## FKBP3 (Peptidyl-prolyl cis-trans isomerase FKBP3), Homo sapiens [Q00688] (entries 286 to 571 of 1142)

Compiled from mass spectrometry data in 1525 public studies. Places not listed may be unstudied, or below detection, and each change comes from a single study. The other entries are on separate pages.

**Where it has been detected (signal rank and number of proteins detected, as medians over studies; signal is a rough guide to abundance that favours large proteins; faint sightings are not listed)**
IMR-90 cells: no. 810 of 7500 (1 study)
patient-derived glioblastoma cells: no. 600 of 4100 (1 study)
Huh1 cells: no. 720 of 5900 (2 studies, 310 to 1100)
aortic smooth muscle cells: no. 680 of 5300 (1 study)
granulosa cells: no. 590 of 4000 (4 studies, 520 to 810)
3D intestinal model: no. 310 of 1100 (1 study)
pancreatic neuroendocrine neoplasm: no. 790 of 7000 (1 study)
NCI-H1975 cells: no. 700 of 5500 (2 studies, 670 to 720)
H1944 cells: no. 490 of 2700 (1 study)
SD-1 cells: no. 710 of 5700 (1 study)
CD4+CCR6+ T cells: no. 670 of 5000 (1 study)
lung endothelial cells: no. 870 of 8500 (1 study)
CaOV3 cells: no. 670 of 5000 (1 study)
BT-549 cells: no. 730 of 5900 (4 studies, 490 to 1000)
EOL-1 cells: no. 730 of 5900 (1 study)
liver spheroids: no. 730 of 5900 (1 study)
DKFZ-BT40 cells: no. 720 of 5600 (1 study)
Mono-Mac-6 cells: no. 740 of 6000 (1 study)
NP/inner annulus fibrosus: no. 300 of 990 (1 study)
SET-2 cells: no. 740 of 5900 (1 study)
skin organoid epidermis: no. 800 of 7100 (1 study)
SQ20B cells: no. 540 of 3200 (1 study)
CHLA-266 cells: no. 500 of 2700 (1 study)
Caki-2 cells: no. 440 of 2100 (2 studies, 350 to 530)
fibroblasts: no. 730 of 5700 (6 studies, 530 to 1900)
brain microvascular endothelial cells: no. 670 of 4900 (5 studies, 590 to 1000)
NT2 cells: no. 760 of 6100 (2 studies, 510 to 1000)
hippocampal graft (Homo sapiens with Mus musculus): no. 850 of 7600 (1 study)
SNU-423 cells: no. 790 of 6600 (1 study)
tumor: no. 770 of 6200 (1 study)
CCRF-CEM cells: no. 590 of 3600 (1 study)
neural stem cell spheroids: no. 500 of 2600 (1 study)
pancreatic duct-like organoids: no. 700 of 5200 (2 studies, 670 to 730)
MEL202 R625G-DEG cells: no. 860 of 7900 (1 study)
cardiac fibroblasts: no. 550 of 3200 (2 studies, 520 to 580)
keratinocytes: no. 620 of 4100 (6 studies, 490 to 830)
glioma stem cells: no. 820 of 7000 (3 studies, 330 to 850)
umbilical vein endothelial cells: no. 630 of 4100 (6 studies, 390 to 1100)
MEG-01 cells: no. 830 of 7300 (2 studies, 600 to 1100)
coronary artery endothelial cells: no. 610 of 3900 (4 studies, 290 to 700)
Ewing sarcoma cells: no. 840 of 7300 (1 study)
OMM2.5 cells: no. 570 of 3400 (1 study)
HFF-1 cells: no. 670 of 4700 (4 studies, 550 to 1100)
iPSC-derived cortical neurons: no. 730 of 5500 (2 studies, 380 to 1100)
uterine fluid: no. 480 of 2400 (1 study)
prostate cancer organoids: no. 830 of 7100 (1 study)
K562 cells: no. 760 of 5900 (23 studies, middle half 510 to 1300)
WM239A cells: no. 840 of 7200 (1 study)
meibomian gland carcinoma cells: no. 610 of 3800 (1 study)
iPSC-derived astrocytes: no. 820 of 6800 (4 studies, 460 to 2600)
AC16 cells: no. 800 of 6500 (2 studies)
KGN cells: no. 640 of 4100 (3 studies, 540 to 900)
ALL-SIL cells: no. 570 of 3300 (1 study)
Huh7 xenograft tumor (Homo sapiens with Mus musculus): no. 660 of 4400 (1 study)
OCI-AML3 cells: no. 660 of 4300 (3 studies, 460 to 870)
CD8+ CAR-T cells: no. 800 of 6400 (1 study)
CD8+ T cell clones: no. 530 of 2800 (1 study)
LP-1 cells: no. 900 of 8100 (1 study)
MCF7 and T47D cells: no. 860 of 7400 (1 study)
bone marrow mesenchymal stem cells: no. 630 of 4000 (3 studies, 220 to 720)
thyroid gland: no. 630 of 4000 (3 studies, 540 to 830)
skeletal muscle interstitial fluid: no. 200 of 380 (1 study)
hepatic progenitor cells: no. 590 of 3400 (1 study)
liver endothelial cells: no. 930 of 8400 (1 study)
CD34+ bone marrow cells: no. 650 of 4100 (1 study)
CFPAC-1 cells: no. 470 of 2200 (2 studies, 370 to 580)
Huh7 cells (Homo sapiens with SARS coronavirus): no. 820 of 6500 (1 study)
testis: no. 770 of 5700 (1 study)
cancer-associated fibroblasts: no. 840 of 6700 (2 studies, 450 to 1200)
dentate gyrus: no. 720 of 4900 (1 study)
MDA-MB-436 cells: no. 420 of 1600 (1 study)
Panc 10.05 cells: no. 760 of 5500 (1 study)
iPSC-derived neural cells: no. 940 of 8300 (1 study)
gastric cancer cell lines: no. 890 of 7500 (1 study)
MM6 cells: no. 790 of 5900 (1 study)
Panc-1 cells: no. 750 of 5300 (7 studies, 560 to 1100)
U-87 MG cells: no. 740 of 5200 (4 studies, 570 to 1200)
OCI-AML5 cells: no. 800 of 5900 (1 study)
right atrium: no. 750 of 5200 (2 studies, 640 to 860)
LOUCY cells: no. 630 of 3600 (1 study)
oral squamous cell carcinoma: no. 700 of 4600 (1 study)
HD-MB03 cells: no. 690 of 4300 (2 studies, 460 to 910)
iPSC-derived cardiac cells: no. 860 of 6800 (1 study)
Huh7 cells: no. 880 of 7200 (11 studies, middle half 750 to 1100)
Burkitt lymphoma tumor: no. 730 of 4900 (1 study)
SH-SY5Y cells: no. 880 of 7100 (16 studies, middle half 660 to 1200)
blood outgrowth endothelial cells: no. 960 of 8300 (1 study)
bladder cancer cell lines: no. 740 of 4900 (1 study)
head and neck squamous cell carcinoma tumor: no. 1000 of 9200 (1 study)
patient-derived tumoroids: no. 860 of 6600 (1 study)
cortical organoids: no. 740 of 4800 (5 studies, 240 to 1300)
HGEK-16 gingival keratinocytes (Homo sapiens with Aggregatibacter aphrophilus): no. 610 of 3300 (1 study)
MD55A3 cells: no. 930 of 7700 (1 study)
coronary artery smooth muscle cells: no. 640 of 3600 (2 studies, 600 to 690)
activated CD4+ T cells: no. 630 of 3400 (1 study)
ME-1 cells: no. 810 of 5800 (1 study)
HGEK-16 gingival keratinocytes: no. 600 of 3100 (1 study)
epidermis: no. 510 of 2300 (3 studies, 460 to 790)
EGI-1 cells: no. 820 of 5800 (1 study)
BEAS-2B cells: no. 540 of 2500 (3 studies, 390 to 560)
esophagus: no. 630 of 3400 (5 studies, 200 to 1000)
HSC-6 cells: no. 620 of 3200 (1 study)
bone marrow mesenchymal progenitor cells: no. 640 of 3500 (1 study)
HFF-1 cells (Homo sapiens with Monkeypox virus): no. 600 of 3000 (1 study)
Huh7 cells (Homo sapiens with Severe acute respiratory syndrome coronavirus 2): no. 840 of 5900 (2 studies, 670 to 1000)
Ramos cells: no. 740 of 4500 (5 studies, 470 to 1100)
NT2-D1 cells: no. 760 of 4800 (1 study)
endometrium: no. 690 of 4000 (1 study)
HUVEC: no. 870 of 6300 (6 studies, 410 to 1000)
glioblastoma cells: no. 780 of 5000 (6 studies, 370 to 2000)
HPB-ALL cells: no. 630 of 3200 (1 study)
HGEK-16 gingival keratinocytes (Homo sapiens with Aggregatibacter actinomycetemcomitans): no. 640 of 3300 (1 study)
NCH82 cells: no. 560 of 2600 (1 study)
induced regulatory T cells: no. 660 of 3500 (1 study)
RERF-LC-KJ cells: no. 640 of 3300 (1 study)
MOLM-13 cells: no. 860 of 5800 (3 studies, 700 to 1100)
dermal microvascular endothelial cells: no. 920 of 6700 (2 studies, 760 to 1100)
MRC-5 cells: no. 670 of 3500 (3 studies, 540 to 1300)
HepAD38 cells: no. 740 of 4400 (1 study)
dermal fibroblasts: no. 820 of 5300 (10 studies, middle half 710 to 1000)
myotubes: no. 570 of 2500 (3 studies, 360 to 830)
colon: no. 740 of 4300 (9 studies, middle half 660 to 930)
myoblasts: no. 580 of 2700 (2 studies, 410 to 760)
HEL cells: no. 840 of 5500 (1 study)
intestinal organoid monolayers (Homo sapiens with microbial community): no. 900 of 6300 (1 study)
bone marrow mesenchymal stromal cells: no. 790 of 4800 (2 studies, 660 to 920)
mesenchymal stem cells: no. 790 of 4800 (4 studies, 390 to 1700)
NALM-6 cells: no. 1000 of 8100 (1 study)
AML cells: no. 870 of 5800 (4 studies, 380 to 1400)
liver sinusoidal endothelial cells: no. 940 of 6800 (1 study)
MCF7-TR cells: no. 410 of 1300 (1 study)
H4 cells: no. 820 of 5100 (1 study)
PANC-1 and stellate cell co-culture: no. 540 of 2200 (1 study)
OKF6/TERT1 cells: no. 740 of 4100 (1 study)
podocytes: no. 590 of 2700 (2 studies, 480 to 710)
hTERT RPE-1 cells: no. 970 of 7100 (3 studies, 590 to 1200)
Capan-2 cells: no. 570 of 2400 (3 studies, 440 to 600)
2102Ep cells: no. 650 of 3200 (1 study)
cardiac endothelial cells: no. 1100 of 8400 (1 study)
dermal lymphatic endothelial cells: no. 790 of 4600 (1 study)
RCC4 cells: no. 920 of 6300 (1 study)
iPS cells: no. 670 of 3400 (5 studies, 650 to 970)
AC16 cells (Homo sapiens with Severe acute respiratory syndrome coronavirus 2): no. 770 of 4400 (1 study)
HMC3 cells: no. 1000 of 8100 (2 studies, 700 to 1400)
limbal epithelial stem cells: no. 740 of 4100 (1 study)
HPDE cells: no. 580 of 2500 (1 study)
A673 cells: no. 900 of 5900 (2 studies, 690 to 1100)
pancreatic tumor: no. 830 of 5100 (4 studies, 550 to 1100)
hippocampus: no. 750 of 4100 (4 studies, 680 to 3100)
A375R cells: no. 880 of 5600 (1 study)
primary hepatocytes: no. 820 of 4900 (3 studies, 780 to 820)
3D intestinal model (Homo sapiens with Entamoeba histolytica): no. 410 of 1200 (1 study)
frontal lobe: no. 640 of 3000 (1 study)
MCF10A cells: no. 790 of 4500 (10 studies, middle half 640 to 1000)
glioblastoma stem cells: no. 690 of 3400 (1 study)
ovarian carcinoma: no. 780 of 4400 (1 study)
HFFF-TERT fibroblasts (Homo sapiens with human cytomegalovirus): no. 900 of 5800 (1 study)
kidney tubular epithelial cells: no. 1100 of 9200 (1 study)
T cells: no. 720 of 3700 (7 studies, 550 to 2000)
BJ-5ta cells: no. 950 of 6400 (1 study)
regulatory T cells: no. 660 of 3100 (1 study)
BT12 cells: no. 580 of 2400 (1 study)
SNU-C5 cells (Homo sapiens with Escherichia coli): no. 1100 of 9100 (1 study)
chronic lymphocytic leukemia cells: no. 740 of 3800 (3 studies, 680 to 1300)
OVCAR-3 cells: no. 1000 of 7300 (3 studies, 440 to 1100)
bronchoalveolar lavage fluid: no. 510 of 1800 (3 studies, 420 to 1100)
left atrium: no. 870 of 5300 (1 study)
UPMM3 cells: no. 680 of 3200 (1 study)
OCI cells: no. 640 of 2900 (1 study)
H1975 cells: no. 660 of 3000 (1 study)
HaCaT cells: no. 570 of 2300 (10 studies, middle half 440 to 710)
thymus: no. 660 of 3100 (1 study)
memory T cells: no. 890 of 5500 (1 study)
SNU-C5 cells: no. 1100 of 8000 (1 study)
menstrual blood-derived mesenchymal stem cells: no. 430 of 1300 (1 study)
left ventricle: no. 860 of 5000 (5 studies, 720 to 1300)
OPM-2 cells: no. 1100 of 8100 (1 study)
U937 cells: no. 890 of 5400 (6 studies, 470 to 1200)
A375 cells: no. 930 of 5800 (15 studies, middle half 760 to 1000)
OSU-CLL cells: no. 360 of 840 (1 study)
LS180 cells: no. 1300 of 11000 (1 study)
MOLT-16 cells: no. 710 of 3400 (1 study)
prostate cancer cells: no. 1000 of 7100 (3 studies, 550 to 1100)
CD4+ T cells: no. 890 of 5200 (4 studies, 710 to 2500)
HCT116 cells: no. 880 of 5100 (34 studies, middle half 670 to 1100)
MDA-MB-231 cells: no. 800 of 4200 (39 studies, middle half 600 to 1000)
KARPAS-45 cells: no. 720 of 3400 (1 study)
RD cells (Homo sapiens with Enterovirus A71): no. 640 of 2600 (1 study)
hepatocytes: no. 740 of 3500 (7 studies, 540 to 1400)
intestinal epithelial cell monolayers: no. 920 of 5500 (1 study)
myoblasts (Homo sapiens with Zika virus): no. 720 of 3300 (1 study)
mature monocyte-derived dendritic cells (Homo sapiens with human herpesvirus 1): no. 770 of 3800 (1 study)
TIG-3 cells: no. 1000 of 6700 (1 study)
H4 neuroglioma cells: no. 740 of 3500 (1 study)
ML-2 cells: no. 960 of 5800 (1 study)
TEX cells: no. 1000 of 6800 (1 study)
naive T cells: no. 930 of 5400 (1 study)
SK-N-SH cells (Homo sapiens with Severe acute respiratory syndrome coronavirus 2): no. 860 of 4600 (1 study)
NCI-H292 cells: no. 570 of 2000 (1 study)
Ewing sarcoma xenograft tumors (Homo sapiens with Mus musculus): no. 940 of 5600 (1 study)
olfactory neuroepithelial cells: no. 680 of 2900 (1 study)
A549 cells (Homo sapiens with Human adenovirus C serotype 5): no. 950 of 5600 (1 study)
cytotrophoblast progenitor cells: no. 690 of 2900 (1 study)
lung tumor: no. 880 of 4700 (5 studies, 580 to 1600)
MKN cells: no. 600 of 2200 (1 study)
BJ fibroblasts: no. 640 of 2500 (1 study)
SUIT-2 cells: no. 610 of 2300 (2 studies, 440 to 780)
HSMM-C3 cells: no. 820 of 4100 (1 study)
T24 cells: no. 840 of 4400 (4 studies, 170 to 1600)
MDA-MB-468 cells: no. 960 of 5600 (5 studies, 760 to 3200)
HK-2 cells: no. 870 of 4600 (2 studies, 820 to 920)
amniotic fluid cells: no. 670 of 2700 (1 study)
N/TERT keratinocytes: no. 880 of 4700 (1 study)
ACHN cells: no. 760 of 3400 (1 study)
mature monocyte-derived dendritic cells: no. 800 of 3800 (1 study)
bone marrow plasma cells: no. 910 of 4900 (2 studies, 110 to 1700)
duodenum: no. 480 of 1300 (2 studies, 430 to 520)
RPE1 cells: no. 720 of 3000 (5 studies, 440 to 1100)
RKO cells: no. 950 of 5200 (9 studies, middle half 690 to 1200)
bone marrow stromal stem cells: no. 790 of 3700 (1 study)
iPSC-derived microglia: no. 910 of 4800 (4 studies, 640 to 2000)
MNT-1 cells: no. 1000 of 5800 (2 studies, 640 to 1400)
naive pluripotent stem cells: no. 860 of 4300 (1 study)
SeAx cells: no. 780 of 3500 (1 study)
tumor pericytes: no. 980 of 5600 (1 study)
liver: no. 900 of 4700 (21 studies, middle half 780 to 1200)
frontal cortex: no. 800 of 3700 (5 studies, 510 to 1200)
liver metastasis: no. 1100 of 7000 (1 study)
alveolar type 2 epithelial cells: no. 670 of 2600 (1 study)
HFE145 cells: no. 650 of 2400 (1 study)
foreskin fibroblasts: no. 720 of 3000 (3 studies, 570 to 1300)
SW1463 cells: no. 1200 of 8600 (1 study)
P12-ICHIKAWA cells: no. 770 of 3300 (1 study)
HT-29 cells: no. 1100 of 7100 (6 studies, 600 to 1700)
NUGC cells: no. 630 of 2200 (1 study)
OV231 cells: no. 1100 of 7200 (1 study)
SU.86.86 cells: no. 1200 of 7900 (1 study)
H226 cells: no. 750 of 3100 (1 study)
MOLT-4 cells: no. 1000 of 5600 (2 studies, 710 to 1300)
colon organoids: no. 780 of 3300 (3 studies, 400 to 900)
right ventricle myocardium: no. 690 of 2600 (1 study)
conventional CD4+ T cells: no. 740 of 3000 (1 study)
monocyte-derived mature dendritic cells: no. 840 of 3900 (1 study)
SiHa cells: no. 510 of 1400 (1 study)
oral squamous cell carcinoma tissue: no. 560 of 1700 (1 study)
bone marrow stromal cells: no. 720 of 2800 (2 studies, 510 to 930)
A549-hACE2 cells: no. 1100 of 6700 (1 study)
SiHa cells (Homo sapiens with Human papillomavirus type 16): no. 850 of 3900 (1 study)
subcutaneous adipose tissue: no. 850 of 3900 (3 studies, 550 to 1000)
platelets: no. 780 of 3300 (6 studies, 200 to 1200)
oocytes: no. 590 of 1900 (1 study)
cancer cell lines: no. 1100 of 6900 (2 studies, 800 to 1500)
UMRC-2 cells: no. 670 of 2400 (1 study)
LN-18 cells: no. 650 of 2300 (1 study)
breast: no. 900 of 4200 (4 studies, 870 to 2200)
bronchial epithelial cells: no. 840 of 3700 (3 studies, 520 to 980)
iPSC-derived neuronal cells: no. 1200 of 7600 (1 study)
SK-MEL-239 cells: no. 940 of 4700 (1 study)
CD3+ T cells: no. 770 of 3100 (1 study)
teratoma: no. 810 of 3400 (1 study)
liver microtissues: no. 500 of 1300 (1 study)
T2 cells: no. 950 of 4700 (1 study)
naive B cells: no. 800 of 3300 (2 studies, 660 to 940)
Huh7 cells (Homo sapiens with MERS coronavirus): no. 1200 of 6900 (1 study)
THP-1 macrophages: no. 960 of 4800 (9 studies, middle half 870 to 1400)
breast tumor: no. 790 of 3200 (7 studies, 450 to 1300)
CD8+ T cells: no. 680 of 2400 (4 studies, 480 to 1500)
cerebral cortex: no. 1000 of 5500 (5 studies, 660 to 1600)
A549-hACE2 cells (Homo sapiens with Severe acute respiratory syndrome coronavirus 2): no. 1100 of 6700 (1 study)
HepaRG cells: no. 660 of 2200 (3 studies, 490 to 920)
WM-266-4 cells: no. 700 of 2500 (1 study)
low-density neutrophils: no. 800 of 3200 (1 study)
H1688 cells: no. 660 of 2200 (1 study)
NCM460 cells: no. 520 of 1300 (1 study)
THP-1 cells: no. 940 of 4400 (19 studies, middle half 750 to 1300)
lung: no. 800 of 3200 (10 studies, middle half 620 to 1000)
tumor interstitial fluid: no. 670 of 2200 (1 study)
THP-1 cells (Homo sapiens with Semliki Forest virus): no. 1000 of 4900 (1 study)
HFFF-TERT fibroblasts: no. 1200 of 6900 (2 studies, 950 to 1400)
proximal tubular epithelial cells: no. 1100 of 6400 (1 study)
prostate tumor xenograft: no. 560 of 1500 (1 study)
UPMM2 cells: no. 780 of 3000 (1 study)
peripheral blood leukemia cells: no. 1100 of 5600 (3 studies, 800 to 1500)
NCI-H838 cells: no. 810 of 3100 (1 study)
UM-UC-3 cells: no. 930 of 4100 (2 studies, 580 to 1300)
HMy2.C1R cells: no. 1300 of 7700 (1 study)